Title: TPD52 (Tumor protein D52) in Bos taurus [A0AAA9SGV5]

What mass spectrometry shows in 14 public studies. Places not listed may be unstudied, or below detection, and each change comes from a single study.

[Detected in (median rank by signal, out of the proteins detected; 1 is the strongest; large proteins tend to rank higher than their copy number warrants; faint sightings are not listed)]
- testis  no. 910 of 4400 (1 study)
- MDBK cells  no. 780 of 3100 (1 study)
- MDBK cells (Bos taurus with Caprine alphaherpesvirus 1)  no. 790 of 3100 (1 study)
- anterior pituitary  no. 940 of 3800 (1 study)
- 8-12 cell embryo  no. 620 of 1600 (1 study)
- blastocyst  no. 820 of 2200 (2 studies, 690 to 950)
- cerebral cortex  no. 700 of 1200 (1 study)
- embryo  no. 950 of 1700 (1 study)
- cumulus cells  no. 1100 of 2100 (1 study)
- endometrial epithelial cells  no. 1100 of 1700 (1 study)
- arcuate nucleus  no. 1900 of 4300 (1 study)
- submandibular gland  no. 1800 of 3100 (1 study)
- rumen epithelium  no. 1900 of 3000 (1 study)
- kidney  no. 2800 of 5200 (1 study)

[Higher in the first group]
- estrous cycle day 8-12 vs day 5-7, in corpus luteum of German Fleckvieh dairy cows: 2.3x (n=8)